# Paxbp1 PAX3 and PAX7 binding protein 1, Rattus norvegicus

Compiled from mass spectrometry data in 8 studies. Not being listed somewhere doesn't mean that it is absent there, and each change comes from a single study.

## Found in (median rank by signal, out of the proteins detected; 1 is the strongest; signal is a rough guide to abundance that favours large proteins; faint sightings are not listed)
  kidney; no. 2700 of 7600 (2 studies, 1300 to 4100)
  R28 cells; no. 2100 of 4200 (1 study)
  heart primordium; no. 3000 of 7200 (1 study)
  INS-1 cells; no. 2600 of 5000 (1 study)
  primitive heart tube; no. 3200 of 7100 (1 study)
  INS-1E cells; no. 3900 of 10000 (1 study)
  prostate; no. 2500 of 3900 (1 study)
  neurointermediate lobe of pituitary; no. 3500 of 7000 (1 study)

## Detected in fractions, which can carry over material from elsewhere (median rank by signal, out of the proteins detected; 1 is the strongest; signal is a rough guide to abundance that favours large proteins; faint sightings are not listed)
  INS-1E cells, nucleus; no. 780 of 9300 (1 study)

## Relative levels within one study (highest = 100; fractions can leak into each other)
  fractions of INS-1E cells: nucleus 100, whole 7, membranes 2

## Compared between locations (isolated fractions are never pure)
  Rattus norvegicus INS-1E cells; membrane fraction vs total lysate: 3.9x lower (n=3)
  Rattus norvegicus INS-1E cells; nucleus vs total lysate: 13x higher (n=3)